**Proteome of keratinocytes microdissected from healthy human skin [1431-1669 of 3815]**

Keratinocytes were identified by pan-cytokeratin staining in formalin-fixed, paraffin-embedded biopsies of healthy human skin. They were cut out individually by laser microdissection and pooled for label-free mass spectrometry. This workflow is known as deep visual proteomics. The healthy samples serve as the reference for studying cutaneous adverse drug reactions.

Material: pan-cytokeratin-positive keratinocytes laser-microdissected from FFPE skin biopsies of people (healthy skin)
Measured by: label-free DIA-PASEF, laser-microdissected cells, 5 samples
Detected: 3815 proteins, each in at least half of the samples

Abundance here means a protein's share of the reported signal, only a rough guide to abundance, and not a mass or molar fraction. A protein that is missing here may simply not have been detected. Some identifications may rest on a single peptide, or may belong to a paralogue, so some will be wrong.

Symbol	Description	Abundance (ppm)
USO1	General vesicular transport factor p115	83
PACSIN2	Protein kinase C and casein kinase substrate in neurons protein 2	83
APPL1	DCC-interacting protein 13-alpha	83
OCIAD1	OCIA domain-containing protein 1	83
CCS	Copper chaperone for superoxide dismutase	83
LAMC2	Laminin subunit gamma-2	83
ABCE1	ATP-binding cassette sub-family E member 1	83
TRIM25	E3 ubiquitin/ISG15 ligase TRIM25	83
SAFB	Scaffold attachment factor B1	83
TXNDC12	Thioredoxin domain-containing protein 12	83
DYNC1LI1	Cytoplasmic dynein 1 light intermediate chain 1	82
MOB1A	MOB kinase activator 1A	82
PGK2	Phosphoglycerate kinase 2	82
DNAJA1	DnaJ homolog subfamily A member 1	82
PPP2R2A	Serine/threonine-protein phosphatase 2A 55 kDa regulatory subunit B alpha isoform	82
CTNNA2	Catenin alpha-2	82
EHD2	EH domain-containing protein 2	82
COPS7A	COP9 signalosome complex subunit 7a	82
LUC7L2	Putative RNA-binding protein Luc7-like 2	82
VWA5A	von Willebrand factor A domain-containing protein 5A	82
DRG1	Developmentally-regulated GTP-binding protein 1	82
STAMBP	STAM-binding protein	82
DIP2B	Disco-interacting protein 2 homolog B	82
DCC	DCC netrin 1 receptor	81
MACROH2A2	Core histone macro-H2A.2	81
PAIP1	Polyadenylate-binding protein-interacting protein 1	81
SAR1A	Small COPII coat GTPase SAR1A	81
LYPLA2	Acyl-protein thioesterase 2	81
ARF6	ADP-ribosylation factor 6	81
KIAA1614	Uncharacterized protein KIAA1614	81
TMEM11	Transmembrane protein 11, mitochondrial	81
GLRX3	Glutaredoxin-3	81
YARS1	Tyrosine--tRNA ligase, cytoplasmic	81
RPS6KA3	Ribosomal protein S6 kinase alpha-3	81
ITGA3	Integrin alpha-3	81
HMGN4	High mobility group nucleosome-binding domain-containing protein 4	81
NUDCD1	NudC domain-containing protein 1	81
RPS23	Small ribosomal subunit protein uS12	81
XPNPEP1	Xaa-Pro aminopeptidase 1	81
SAMD1	Sterile alpha motif domain-containing protein 1	81
GBP4	Guanylate-binding protein 4	81
MTCH1	Mitochondrial carrier homolog 1	80
SURF6	Surfeit locus protein 6	80
PRMT1	Protein arginine N-methyltransferase 1	80
WBP2	WW domain-binding protein 2	80
EDF1	Endothelial differentiation-related factor 1	80
EIF5	Eukaryotic translation initiation factor 5	80
AGL	Glycogen debranching enzyme	80
SUPT16H	FACT complex subunit SPT16	80
SUN2	SUN domain-containing protein 2	80
RRAS	Ras-related protein R-Ras	80
ETFDH	Electron transfer flavoprotein-ubiquinone oxidoreductase, mitochondrial	80
PLPBP	Pyridoxal phosphate homeostasis protein	80
ADGRV1	Adhesion G-protein coupled receptor V1	79
PPP1R7	Protein phosphatase 1 regulatory subunit 7	79
NIT1	Deaminated glutathione amidase	79
DHRS7	Dehydrogenase/reductase SDR family member 7	79
ACTN1	Alpha-actinin-1	79
NAE1	NEDD8-activating enzyme E1 regulatory subunit	79
GDI1	Rab GDP dissociation inhibitor alpha	79
CPOX	Oxygen-dependent coproporphyrinogen-III oxidase, mitochondrial	79
BROX	BRO1 domain-containing protein BROX	79
CNTN1	Contactin-1	79
AFF4	AF4/FMR2 family member 4	79
STXBP5	Syntaxin-binding protein 5	79
BRI3BP	BRI3-binding protein	79
MYADM	Myeloid-associated differentiation marker	79
HNRNPUL1	Heterogeneous nuclear ribonucleoprotein U-like protein 1	79
GSTK1	Glutathione S-transferase kappa 1	79
OSTF1	Osteoclast-stimulating factor 1	79
CD109	CD109 antigen	78
HCFC1	Host cell factor 1	78
FLII	Protein flightless-1 homolog	78
RABL6	Rab-like protein 6	78
SELENOH	Selenoprotein H	78
CD2AP	CD2-associated protein	78
NDUFA8	NADH dehydrogenase [ubiquinone] 1 alpha subcomplex subunit 8	78
WRNIP1	ATPase WRNIP1	78
UBE2M	NEDD8-conjugating enzyme Ubc12	78
CSNK2B	Casein kinase II subunit beta	78
POLD1	DNA polymerase delta catalytic subunit	78
SCP2	Sterol carrier protein 2	78
SAE1	SUMO-activating enzyme subunit 1	78
STIM1	Stromal interaction molecule 1	78
CLINT1	Clathrin interactor 1	78
AP3D1	AP-3 complex subunit delta-1	78
PTPN23	Tyrosine-protein phosphatase non-receptor type 23	78
FEN1	Flap endonuclease 1	78
ERLIN2	Erlin-2	78
COPG2	Coatomer subunit gamma-2	77
EEF2K	Eukaryotic elongation factor 2 kinase	77
DDX27	Probable ATP-dependent RNA helicase DDX27	77
MEMO1	Protein MEMO1	77
NHSL3	NHS-like protein 3	77
SRSF9	Serine/arginine-rich splicing factor 9	77
SH3GLB1	Endophilin-B1	77
PURB	Transcriptional regulator protein Pur-beta	77
PROM2	Prominin-2	77
OSBP	Oxysterol-binding protein 1	77
NHP2	H/ACA ribonucleoprotein complex subunit 2	77
FKBP4	Peptidyl-prolyl cis-trans isomerase FKBP4	77
UBLCP1	Ubiquitin-like domain-containing CTD phosphatase 1	76
LSM7	U6 snRNA-associated Sm-like protein LSm7	76
SERPINB1	Leukocyte elastase inhibitor	76
GTPBP4	GTP-binding protein 4	76
PDS5A	Sister chromatid cohesion protein PDS5 homolog A	76
RPL39/RPL39P5	Large ribosomal subunit protein eL39	76
DPP7	Dipeptidyl peptidase 2	76
RAB1A	Ras-related protein Rab-1A	76
NIPSNAP3A	Protein NipSnap homolog 3A	76
ASAH1	Acid ceramidase	76
MTREX	Exosome RNA helicase MTR4	76
NANS	N-acetylneuraminate-9-phosphate synthase	76
LRRC75A	Leucine-rich repeat-containing protein 75A	76
PPP1R12A	Protein phosphatase 1 regulatory subunit 12A	76
PHPT1	14 kDa phosphohistidine phosphatase	76
LSM2	U6 snRNA-associated Sm-like protein LSm2	76
INTS10	Integrator complex subunit 10	76
VMA21	Vacuolar ATPase assembly integral membrane protein VMA21	76
CNN2	Calponin-2	75
B3GALNT2	UDP-GalNAc:beta-1,3-N-acetylgalactosaminyltransferase 2	75
NUP160	Nuclear pore complex protein Nup160	75
PLXNB2	Plexin-B2	75
ZC3HAV1	Zinc finger CCCH-type antiviral protein 1	75
SSH3	Protein phosphatase Slingshot homolog 3	75
NFIB	Nuclear factor 1 B-type	75
STOML2	Stomatin-like protein 2, mitochondrial	75
U2SURP	U2 snRNP-associated SURP motif-containing protein	75
FCGBP	IgGFc-binding protein	75
C3	Complement C3	75
FAM98B	Protein FAM98B	75
PDLIM4	PDZ and LIM domain protein 4	75
TNNI3K	Serine/threonine-protein kinase TNNI3K	75
CCDC86	Coiled-coil domain-containing protein 86	75
MRPL38	Large ribosomal subunit protein mL38	75
SEC16A	Protein transport protein Sec16A	75
XRN2	5'-3' exoribonuclease 2	75
SNX1	Sorting nexin-1	75
SAP18	Histone deacetylase complex subunit SAP18	75
PRPF3	U4/U6 small nuclear ribonucleoprotein Prp3	75
PRKAA1	5'-AMP-activated protein kinase catalytic subunit alpha-1	74
ANXA8	Annexin A8	74
DNAJB6	DnaJ homolog subfamily B member 6	74
PFDN1	Prefoldin subunit 1	74
CHMP4B	Charged multivesicular body protein 4b	74
STAT6	Signal transducer and activator of transcription 6	74
NDUFS8	NADH dehydrogenase [ubiquinone] iron-sulfur protein 8, mitochondrial	74
APOD	Apolipoprotein D	74
UBE2L3	Ubiquitin-conjugating enzyme E2 L3	74
TPT1	Translationally-controlled tumor protein	74
TTC4	Tetratricopeptide repeat protein 4	74
POLR2K	DNA-directed RNA polymerases I, II, and III subunit RPABC4	74
UBQLN2	Ubiquilin-2	74
ORM1	Alpha-1-acid glycoprotein 1	74
GIPC1	PDZ domain-containing protein GIPC1	74
BCAS2	Pre-mRNA-splicing factor SPF27	74
SRSF4	Serine/arginine-rich splicing factor 4	74
TMOD3	Tropomodulin-3	74
SIRT2	NAD-dependent protein deacetylase sirtuin-2	74
RUFY2	RUN and FYVE domain-containing protein 2	74
TIPRL	TIP41-like protein	73
SLC35A4	SLC35A4 upstream open reading frame protein	73
SLC27A3	Long-chain fatty acid transport protein 3	73
ADAR	Double-stranded RNA-specific adenosine deaminase	73
EEA1	Early endosome antigen 1	73
RMDN3	Regulator of microtubule dynamics protein 3	73
PRDX4	Peroxiredoxin-4	73
RANBP1	Ran-specific GTPase-activating protein	73
PRCP	Lysosomal Pro-X carboxypeptidase	73
ATP6V0D1	V-type proton ATPase subunit d 1	72
ERP29	Endoplasmic reticulum resident protein 29	72
PI4KA	Phosphatidylinositol 4-kinase alpha	72
PAXX	Protein PAXX	72
NECAP2	Adaptin ear-binding coat-associated protein 2	72
ASPH	Aspartyl/asparaginyl beta-hydroxylase	72
DNAJC7	DnaJ homolog subfamily C member 7	72
METAP2	Methionine aminopeptidase 2	72
CSDE1	Cold shock domain-containing protein E1	72
EIF4G2	Eukaryotic translation initiation factor 4 gamma 2	72
THUMPD1	THUMP domain-containing protein 1	72
ACP3	Prostatic acid phosphatase	72
LYPD3	Ly6/PLAUR domain-containing protein 3	72
TRAPPC5	Trafficking protein particle complex subunit 5	72
DNAJC8	DnaJ homolog subfamily C member 8	71
IVL	Involucrin	71
PTMS	Parathymosin	71
ITPRID2	Protein ITPRID2	71
RAD23A	UV excision repair protein RAD23 homolog A	71
MOB2	MOB kinase activator 2	71
HSPG2	Basement membrane-specific heparan sulfate proteoglycan core protein	71
CHD4	Chromodomain-helicase-DNA-binding protein 4	71
MYO18A	Unconventional myosin-XVIIIa	71
N4BP2L2	NEDD4-binding protein 2-like 2	71
AP1S1	AP-1 complex subunit sigma-1A	71
F11R	Junctional adhesion molecule A	71
ASB6	Ankyrin repeat and SOCS box protein 6	71
TPM1	Tropomyosin alpha-1 chain	71
MRPS34	Small ribosomal subunit protein mS34	71
CHMP1A	Charged multivesicular body protein 1a	71
RBM12	RNA-binding protein 12	71
SP100	Nuclear autoantigen Sp-100	70
COLGALT1	Procollagen galactosyltransferase 1	70
SRP72	Signal recognition particle subunit SRP72	70
ANKRD35	Ankyrin repeat domain-containing protein 35	70
NAP1L1	Nucleosome assembly protein 1-like 1	70
AGA	N(4)-(beta-N-acetylglucosaminyl)-L-asparaginase	70
KDSR	3-ketodihydrosphingosine reductase	70
MRTFA	Myocardin-related transcription factor A	70
WNK1	Serine/threonine-protein kinase WNK1	70
WDR18	WD repeat-containing protein 18	70
SACM1L	Phosphatidylinositol-3-phosphatase SAC1	70
SLC4A11	Solute carrier family 4 member 11	70
CDV3	Protein CDV3 homolog	70
ACLY	ATP-citrate synthase	70
SRSF10	Serine/arginine-rich splicing factor 10	70
BAG3	BAG family molecular chaperone regulator 3	70
PRPS2	Ribose-phosphate pyrophosphokinase 2	70
C6orf163	Uncharacterized protein C6orf163	70
PITPNB	Phosphatidylinositol transfer protein beta isoform	70
CSNK2A1	Casein kinase II subunit alpha	70
SKOR1	SKI family transcriptional corepressor 1	70
GATD1	Glutamine amidotransferase-like class 1 domain-containing protein 1	70
ILKAP	Integrin-linked kinase-associated serine/threonine phosphatase 2C	70
PCDH1	Protocadherin 1	70
PAPSS1	Bifunctional 3'-phosphoadenosine 5'-phosphosulfate synthase 1	70
SYTL1	Synaptotagmin-like protein 1	69
TNPO1	Transportin-1	69
TCOF1	Treacle protein	69
CISD2	CDGSH iron-sulfur domain-containing protein 2	69
COL4A2	Collagen alpha-2(IV) chain	69
UTP25	U3 small nucleolar RNA-associated protein 25 homolog	69
PDCD11	Protein RRP5 homolog	69
HNRNPH2	Heterogeneous nuclear ribonucleoprotein H2	69
GALT	Galactose-1-phosphate uridylyltransferase	69
POLR1C	DNA-directed RNA polymerases I and III subunit RPAC1	69
ARFGAP2	ADP-ribosylation factor GTPase-activating protein 2	69
ILVBL	2-hydroxyacyl-CoA lyase 2	69
DUSP14	Dual specificity protein phosphatase 14	69
ACADM	Medium-chain specific acyl-CoA dehydrogenase, mitochondrial	69